Proteome of human erythroid progenitors from CD34+ cell cultures (rows 1–236 of 7322)

Human CD34+ hematopoietic stem and progenitor cells from mobilized healthy donors were grown in a culture system containing erythropoietin, stem cell factor and IL-3 that drives red blood cell development. After seven days, the most immature erythroid fraction, which lies upstream of proerythroblasts, was isolated by cell sorting and its whole-cell proteome measured. These progenitors still proliferate and depend on stem cell factor signalling through the c-Kit receptor.

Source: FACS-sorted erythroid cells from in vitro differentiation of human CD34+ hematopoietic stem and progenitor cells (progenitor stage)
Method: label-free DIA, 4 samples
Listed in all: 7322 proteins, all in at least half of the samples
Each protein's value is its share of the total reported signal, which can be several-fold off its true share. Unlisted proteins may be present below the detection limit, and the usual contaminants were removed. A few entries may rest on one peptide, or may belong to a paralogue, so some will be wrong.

| rank | gene | description | amount (%) |
| --- | --- | --- | --- |
| 1 | H2BC12/H2BC12L/H2BC4 | Histone H2B type 1-K | 3.5 |
| 2 | ACTB/ACTG1 | Actin, cytoplasmic 1 | 2.4 |
| 3 | H3C1 | Histone H3.1 | 1.6 |
| 4 | H4C1 | Histone H4 | 1.5 |
| 5 | RPS27A | Ubiquitin-ribosomal protein eS31 fusion protein | 1.1 |
| 6 | H2AC4/H2AC11/H2AC7/… | Histone H2A type 1-B/E | 1.1 |
| 7 | GAPDH | Glyceraldehyde-3-phosphate dehydrogenase | 0.9 |
| 8 | H1-4 | Histone H1.4 | 0.85 |
| 9 | TUBB4B | Tubulin beta-4B chain | 0.85 |
| 10 | EEF1A1 | Elongation factor 1-alpha 1 | 0.69 |
| 11 | HSP90AB1 | Heat shock protein HSP 90-beta | 0.68 |
| 12 | TUBA1B | Tubulin alpha-1B chain | 0.63 |
| 13 | S100A6 | Protein S100-A6 | 0.59 |
| 14 | POTEKP | Putative beta-actin-like protein 3 | 0.57 |
| 15 | HSPA8 | Heat shock cognate 71 kDa protein | 0.54 |
| 16 | PPIA | Peptidyl-prolyl cis-trans isomerase A | 0.53 |
| 17 | HSP90AA1 | Heat shock protein HSP 90-alpha | 0.5 |
| 18 | LDHB | L-lactate dehydrogenase B chain | 0.47 |
| 19 | ATP5F1A | ATP synthase F(1) complex subunit alpha, mitochondrial | 0.42 |
| 20 | NCL | Nucleolin | 0.41 |
| 21 | HNRNPC | Heterogeneous nuclear ribonucleoproteins C1/C2 | 0.4 |
| 22 | HSPE1 | 10 kDa heat shock protein, mitochondrial | 0.39 |
| 23 | ENO1 | Alpha-enolase | 0.39 |
| 24 | NPM1 | Nucleophosmin | 0.36 |
| 25 | LDHA | L-lactate dehydrogenase A chain | 0.33 |
| 26 | EEF2 | Elongation factor 2 | 0.33 |
| 27 | RPS25 | Small ribosomal subunit protein eS25 | 0.31 |
| 28 | PKM | Pyruvate kinase PKM | 0.3 |
| 29 | H1-5 | Histone H1.5 | 0.29 |
| 30 | ATP5F1B | ATP synthase F(1) complex subunit beta, mitochondrial | 0.29 |
| 31 | RAN | GTP-binding nuclear protein Ran | 0.29 |
| 32 | RPS9 | Small ribosomal subunit protein uS4 | 0.28 |
| 33 | RPL12 | Large ribosomal subunit protein uL11 | 0.27 |
| 34 | YWHAZ | 14-3-3 protein zeta/delta | 0.27 |
| 35 | TALDO1 | Transaldolase | 0.25 |
| 36 | CALM1/CALM2/CALM3 | Calmodulin-1 | 0.25 |
| 37 | RPL7A | Large ribosomal subunit protein eL8 | 0.25 |
| 38 | RPS3 | Small ribosomal subunit protein uS3 | 0.23 |
| 39 | RPSA | Small ribosomal subunit protein uS2 | 0.23 |
| 40 | ALDOA | Fructose-bisphosphate aldolase A | 0.23 |
| 41 | MIF | Macrophage migration inhibitory factor | 0.22 |
| 42 | PPIB | Peptidyl-prolyl cis-trans isomerase B | 0.22 |
| 43 | H3-7 | Histone H3-7 | 0.22 |
| 44 | HSPD1 | 60 kDa heat shock protein, mitochondrial | 0.21 |
| 45 | PRDX1 | Peroxiredoxin-1 | 0.21 |
| 46 | RPL27A | Large ribosomal subunit protein uL15 | 0.21 |
| 47 | PGK1 | Phosphoglycerate kinase 1 | 0.21 |
| 48 | RPL22 | Large ribosomal subunit protein eL22 | 0.2 |
| 49 | RPS20 | Small ribosomal subunit protein uS10 | 0.2 |
| 50 | CFL1 | Cofilin-1 | 0.2 |
| 51 | TUBB | Tubulin beta chain | 0.2 |
| 52 | HSP90B1 | Endoplasmin | 0.2 |
| 53 | HNRNPD | Heterogeneous nuclear ribonucleoprotein D0 | 0.2 |
| 54 | TPI1 | Triosephosphate isomerase | 0.19 |
| 55 | HNRNPK | Heterogeneous nuclear ribonucleoprotein K | 0.19 |
| 56 | RPL13A | Large ribosomal subunit protein uL13 | 0.19 |
| 57 | CALR | Calreticulin | 0.19 |
| 58 | CLIC1 | Chloride intracellular channel protein 1 | 0.19 |
| 59 | TKT | Transketolase | 0.19 |
| 60 | TMSB10 | Thymosin beta-10 | 0.19 |
| 61 | EEF1D | Elongation factor 1-delta | 0.18 |
| 62 | H2BC20P/H2BC19P | Putative histone H2B type 2-C | 0.18 |
| 63 | SLC25A6 | ADP/ATP translocase 3 | 0.18 |
| 64 | LMNA | Prelamin-A/C | 0.18 |
| 65 | H2BC26 | Histone H2B type 3-B | 0.18 |
| 66 | HSPA5 | Endoplasmic reticulum chaperone BiP | 0.18 |
| 67 | RPS18 | Small ribosomal subunit protein uS13 | 0.17 |
| 68 | PGD | 6-phosphogluconate dehydrogenase, decarboxylating | 0.17 |
| 69 | EIF5A | Eukaryotic translation initiation factor 5A-1 | 0.17 |
| 70 | RPL17 | Large ribosomal subunit protein uL22 | 0.17 |
| 71 | RPL14 | Large ribosomal subunit protein eL14 | 0.16 |
| 72 | HNRNPH1 | Heterogeneous nuclear ribonucleoprotein H | 0.16 |
| 73 | RPL19 | Large ribosomal subunit protein eL19 | 0.16 |
| 74 | RACK1 | Small ribosomal subunit protein RACK1 | 0.16 |
| 75 | RPL31 | Large ribosomal subunit protein eL31 | 0.16 |
| 76 | RPS12 | Small ribosomal subunit protein eS12 | 0.16 |
| 77 | RPL18 | Large ribosomal subunit protein eL18 | 0.16 |
| 78 | RPS5 | Small ribosomal subunit protein uS7 | 0.16 |
| 79 | TFRC | Transferrin receptor protein 1 | 0.16 |
| 80 | S100A4 | Protein S100-A4 | 0.16 |
| 81 | RPS13 | Small ribosomal subunit protein uS15 | 0.15 |
| 82 | ULK3 | Serine/threonine-protein kinase ULK3 | 0.15 |
| 83 | HNRNPU | Heterogeneous nuclear ribonucleoprotein U | 0.14 |
| 84 | RPL11 | Large ribosomal subunit protein uL5 | 0.14 |
| 85 | PA2G4 | Proliferation-associated protein 2G4 | 0.14 |
| 86 | RPS21 | Small ribosomal subunit protein eS21 | 0.14 |
| 87 | PFN1 | Profilin-1 | 0.14 |
| 88 | EEF1G | Elongation factor 1-gamma | 0.14 |
| 89 | RPL7 | Large ribosomal subunit protein uL30 | 0.14 |
| 90 | RPS3A | Small ribosomal subunit protein eS1 | 0.14 |
| 91 | RPL38 | Large ribosomal subunit protein eL38 | 0.14 |
| 92 | RPS19 | Small ribosomal subunit protein eS19 | 0.14 |
| 93 | EIF4A1 | Eukaryotic initiation factor 4A-I | 0.14 |
| 94 | P4HB | Protein disulfide-isomerase | 0.13 |
| 95 | LCP1 | Plastin-2 | 0.13 |
| 96 | STMN1 | Stathmin | 0.13 |
| 97 | RPS16 | Small ribosomal subunit protein uS9 | 0.13 |
| 98 | PCBP1 | Poly(rC)-binding protein 1 | 0.13 |
| 99 | RPL23 | Large ribosomal subunit protein uL14 | 0.13 |
| 100 | RPS2 | Small ribosomal subunit protein uS5 | 0.13 |
| 101 | PDIA3 | Isoform of P30101, Protein disulfide-isomerase A3 | 0.13 |
| 102 | TPM4 | Tropomyosin alpha-4 chain | 0.13 |
| 103 | DUT | Deoxyuridine 5'-triphosphate nucleotidohydrolase, mitochondrial | 0.13 |
| 104 | HNRNPAB | Heterogeneous nuclear ribonucleoprotein A/B | 0.13 |
| 105 | VIM | Vimentin | 0.13 |
| 106 | RPS11 | Small ribosomal subunit protein uS17 | 0.13 |
| 107 | TPM3 | Isoform of P06753, Tropomyosin alpha-3 chain | 0.13 |
| 108 | SRSF1 | Serine/arginine-rich splicing factor 1 | 0.13 |
| 109 | ANXA1 | Annexin A1 | 0.13 |
| 110 | PABPC1 | Polyadenylate-binding protein 1 | 0.13 |
| 111 | PAICS | Bifunctional phosphoribosylaminoimidazole carboxylase/phosphoribosylaminoimidazole succinocarboxamide synthetase | 0.12 |
| 112 | PALM2AKAP2 | PALM2-AKAP2 fusion protein | 0.12 |
| 113 | RPS28 | Small ribosomal subunit protein eS28 | 0.12 |
| 114 | RAB7A | Ras-related protein Rab-7a | 0.12 |
| 115 | RPLP0 | Large ribosomal subunit protein uL10 | 0.12 |
| 116 | RPL4 | Large ribosomal subunit protein uL4 | 0.12 |
| 117 | HMGA1 | High mobility group protein HMG-I/HMG-Y | 0.12 |
| 118 | RPS8 | Small ribosomal subunit protein eS8 | 0.12 |
| 119 | PCNA | Proliferating cell nuclear antigen | 0.12 |
| 120 | PRDX6 | Peroxiredoxin-6 | 0.12 |
| 121 | HSPA9 | Stress-70 protein, mitochondrial | 0.12 |
| 122 | ACTA2/ACTG2 | Actin, aortic smooth muscle | 0.12 |
| 123 | HNRNPM | Heterogeneous nuclear ribonucleoprotein M | 0.12 |
| 124 | RAC1 | Ras-related C3 botulinum toxin substrate 1 | 0.12 |
| 125 | HNRNPA2B1 | Heterogeneous nuclear ribonucleoproteins A2/B1 | 0.12 |
| 126 | PARK7 | Parkinson disease protein 7 | 0.12 |
| 127 | RPL9 | Large ribosomal subunit protein uL6 | 0.12 |
| 128 | NACA2 | Nascent polypeptide-associated complex subunit alpha-2 | 0.12 |
| 129 | RBMX | RNA-binding motif protein, X chromosome | 0.12 |
| 130 | SERBP1 | SERPINE1 mRNA-binding protein 1 | 0.11 |
| 131 | PDIA6 | Protein disulfide-isomerase A6 | 0.11 |
| 132 | YWHAE | 14-3-3 protein epsilon | 0.11 |
| 133 | MSN | Moesin | 0.11 |
| 134 | ATP5MC1/ATP5MC3/ATP5MC2 | ATP synthase F(0) complex subunit C1, mitochondrial | 0.11 |
| 135 | PRDX2 | Peroxiredoxin-2 | 0.11 |
| 136 | MYL6 | Isoform of P60660, Myosin light polypeptide 6 | 0.11 |
| 137 | RPL28 | Large ribosomal subunit protein eL28 | 0.11 |
| 138 | RPLP2 | Large ribosomal subunit protein P2 | 0.11 |
| 139 | RPL6 | Large ribosomal subunit protein eL6 | 0.11 |
| 140 | PSAP | Prosaposin | 0.11 |
| 141 | RPL36 | Large ribosomal subunit protein eL36 | 0.11 |
| 142 | MTA1 | Metastasis-associated protein MTA1 | 0.11 |
| 143 | ATP13A1 | Endoplasmic reticulum transmembrane helix translocase | 0.11 |
| 144 | CTSD | Cathepsin D | 0.11 |
| 145 | DDX5 | Probable ATP-dependent RNA helicase DDX5 | 0.1 |
| 146 | SYNCRIP | Heterogeneous nuclear ribonucleoprotein Q | 0.1 |
| 147 | PCBP2 | Poly(rC)-binding protein 2 | 0.1 |
| 148 | HMGB1 | High mobility group protein B1 | 0.1 |
| 149 | FAU | Isoform of P35544, 40S ribosomal protein S30 | 0.1 |
| 150 | XRCC5 | X-ray repair cross-complementing protein 5 | 0.1 |
| 151 | RPL5 | Large ribosomal subunit protein uL18 | 0.1 |
| 152 | HNRNPA3 | Heterogeneous nuclear ribonucleoprotein A3 | 0.1 |
| 153 | MDH2 | Malate dehydrogenase, mitochondrial | 0.1 |
| 154 | RPL8 | Large ribosomal subunit protein uL2 | 0.1 |
| 155 | CCT3 | T-complex protein 1 subunit gamma | 0.1 |
| 156 | LMNB1 | Lamin-B1 | 0.1 |
| 157 | RPS15A | Small ribosomal subunit protein uS8 | 0.1 |
| 158 | BANF1 | Barrier-to-autointegration factor | 0.1 |
| 159 | RAB11B | Ras-related protein Rab-11B | 0.099 |
| 160 | FUBP1 | Far upstream element-binding protein 1 | 0.099 |
| 161 | LGALS1 | Galectin-1 | 0.099 |
| 162 | KHSRP | Far upstream element-binding protein 2 | 0.099 |
| 163 | FLNA | Filamin-A | 0.098 |
| 164 | HNRNPL | Heterogeneous nuclear ribonucleoprotein L | 0.098 |
| 165 | YBX1 | Y-box-binding protein 1 | 0.098 |
| 166 | RPS4Y1 | Small ribosomal subunit protein eS4, Y isoform 1 | 0.097 |
| 167 | MYH9 | Myosin-9 | 0.096 |
| 168 | NME2 | Nucleoside diphosphate kinase B | 0.096 |
| 169 | CLC | Galectin-10 | 0.095 |
| 170 | DDX39B | Spliceosome RNA helicase DDX39B | 0.095 |
| 171 | YWHAB | 14-3-3 protein beta/alpha | 0.095 |
| 172 | TAGLN2 | Transgelin-2 | 0.094 |
| 173 | PHB1 | Prohibitin 1 | 0.094 |
| 174 | SET | Protein SET | 0.094 |
| 175 | SOD1 | Superoxide dismutase [Cu-Zn] | 0.093 |
| 176 | CLTC | Clathrin heavy chain 1 | 0.093 |
| 177 | RPL3 | Large ribosomal subunit protein uL3 | 0.092 |
| 178 | PEBP1 | Phosphatidylethanolamine-binding protein 1 | 0.092 |
| 179 | HNRNPA1 | Heterogeneous nuclear ribonucleoprotein A1 | 0.091 |
| 180 | RPL10A | Large ribosomal subunit protein uL1 | 0.091 |
| 181 | RDX | Radixin | 0.091 |
| 182 | RPL35 | Large ribosomal subunit protein uL29 | 0.09 |
| 183 | AK2 | Adenylate kinase 2, mitochondrial | 0.09 |
| 184 | CCT4 | T-complex protein 1 subunit delta | 0.089 |
| 185 | PEDS1-UBE2V1 | HCG2044781 | 0.089 |
| 186 | CCT8 | T-complex protein 1 subunit theta | 0.089 |
| 187 | EFTUD2 | 116 kDa U5 small nuclear ribonucleoprotein component | 0.088 |
| 188 | SRSF4 | Serine/arginine-rich splicing factor 4 | 0.088 |
| 189 | RPL15 | Large ribosomal subunit protein eL15 | 0.087 |
| 190 | MT-CO2 | Cytochrome c oxidase subunit 2 | 0.087 |
| 191 | YWHAQ | 14-3-3 protein theta | 0.087 |
| 192 | RPL30 | Large ribosomal subunit protein eL30 | 0.087 |
| 193 | ANP32A | Acidic leucine-rich nuclear phosphoprotein 32 family member A | 0.087 |
| 194 | PSMA4 | Proteasome subunit alpha type-4 | 0.087 |
| 195 | RPL13 | Large ribosomal subunit protein eL13 | 0.086 |
| 196 | VCP | Transitional endoplasmic reticulum ATPase | 0.086 |
| 197 | SSB | Lupus La protein | 0.086 |
| 198 | TXN | Thioredoxin | 0.086 |
| 199 | NASP | Nuclear autoantigenic sperm protein | 0.085 |
| 200 | COX5A | Cytochrome c oxidase subunit 5A, mitochondrial | 0.085 |
| 201 | DHX9 | ATP-dependent RNA helicase A | 0.085 |
| 202 | YWHAG | 14-3-3 protein gamma | 0.084 |
| 203 | GDI2 | Rab GDP dissociation inhibitor beta | 0.084 |
| 204 | SFPQ | Splicing factor, proline- and glutamine-rich | 0.083 |
| 205 | SRSF3 | Serine/arginine-rich splicing factor 3 | 0.083 |
| 206 | SRSF2 | Serine/arginine-rich splicing factor 2 | 0.083 |
| 207 | COX5B | Cytochrome c oxidase subunit 5B, mitochondrial | 0.081 |
| 208 | CCT6A | T-complex protein 1 subunit zeta | 0.081 |
| 209 | MCM2 | DNA replication licensing factor MCM2 | 0.081 |
| 210 | TCP1 | T-complex protein 1 subunit alpha | 0.081 |
| 211 | RPS10-NUDT3 | RPS10-NUDT3 readthrough | 0.08 |
| 212 | RPL24 | Large ribosomal subunit protein eL24 | 0.08 |
| 213 | RPS7 | Small ribosomal subunit protein eS7 | 0.08 |
| 214 | SUMO3 | Small ubiquitin-related modifier 3 | 0.079 |
| 215 | RPL36A | Large ribosomal subunit protein eL42 | 0.079 |
| 216 | RIOK1 | Serine/threonine-protein kinase RIO1 | 0.079 |
| 217 | CCT2 | T-complex protein 1 subunit beta | 0.079 |
| 218 | RPL36AL | Ribosomal protein eL42-like | 0.079 |
| 219 | RAB31 | Ras-related protein Rab-31 | 0.079 |
| 220 | GANAB | Neutral alpha-glucosidase AB | 0.078 |
| 221 | CAP1 | Adenylyl cyclase-associated protein 1 | 0.078 |
| 222 | SLC25A5 | ADP/ATP translocase 2 | 0.078 |
| 223 | RPS27L | Ribosomal protein eS27-like | 0.078 |
| 224 | MDH1 | Malate dehydrogenase, cytoplasmic | 0.078 |
| 225 | RPN1 | Dolichyl-diphosphooligosaccharide--protein glycosyltransferase subunit 1 | 0.077 |
| 226 | SNRPD3 | Small nuclear ribonucleoprotein Sm D3 | 0.077 |
| 227 | ACTBL2 | Beta-actin-like protein 2 | 0.076 |
| 228 | YBX3 | Y-box-binding protein 3 | 0.076 |
| 229 | MTHFD1 | C-1-tetrahydrofolate synthase, cytoplasmic | 0.075 |
| 230 | AHCY | Adenosylhomocysteinase | 0.075 |
| 231 | NME1 | Nucleoside diphosphate kinase A | 0.075 |
| 232 | VDAC2 | Non-selective voltage-gated ion channel VDAC2 | 0.074 |
| 233 | RPL27 | Large ribosomal subunit protein eL27 | 0.074 |
| 234 | PSMA7 | Proteasome subunit alpha type-7 | 0.074 |
| 235 | TTC3 | E3 ubiquitin-protein ligase TTC3 | 0.073 |
| 236 | SH3BGRL3 | SH3 domain-binding glutamic acid-rich-like protein 3 | 0.073 |

Histones, actin, tubulins, glycolytic enzymes, chaperones and ribosomal proteins dominate the top, which is typical of a proliferating cell. Hemoglobin chains are not among the most abundant proteins at this early stage.